**Gallus gallus ITGAV (Integrin alpha-V) [P26008]**

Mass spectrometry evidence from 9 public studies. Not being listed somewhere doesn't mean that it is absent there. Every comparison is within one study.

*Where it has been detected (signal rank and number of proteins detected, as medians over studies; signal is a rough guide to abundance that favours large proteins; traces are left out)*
- bursa of Fabricius (Gallus gallus with Reticuloendotheliosis virus): rank 390 of 5600 (1 study)
- DF-1 cells: rank 540 of 2800 (1 study)
- embryonic fibroblasts: rank 550 of 2300 (1 study)
- DF-1 cells (Gallus gallus with Infectious bursal disease virus): rank 630 of 2900 (1 study)
- chondrogenic micromass culture: rank 2300 of 5900 (1 study)
- brain: rank 2600 of 6300 (1 study)
- liver: rank 2900 of 5300 (1 study)

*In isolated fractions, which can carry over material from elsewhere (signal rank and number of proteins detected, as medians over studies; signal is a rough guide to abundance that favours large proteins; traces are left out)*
- pectoralis major muscle, sarcoplasmic reticulum: rank 480 of 1700 (1 study)
- DT40 cells, chromatin: rank 1400 of 5700 (1 study)

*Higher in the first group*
- chondrogenic micromass cultures from chicken embryonic limb bud chondroprogenitor cells | day 15 vs day 1 of chondrogenic culture | 2.1-fold (n=3)
- chondrogenic micromass cultures from chicken embryonic limb bud chondroprogenitor cells | day 6 vs day 1 of chondrogenic culture | 2.1-fold (n=3)

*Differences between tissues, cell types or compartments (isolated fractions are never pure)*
- Gallus gallus embryo cells | migrasomes (collagen) vs cell body | 3.6-fold higher (n=3)
- Gallus gallus embryo cells | migrasomes (trypsin) vs cell body | 2.8-fold higher (n=2)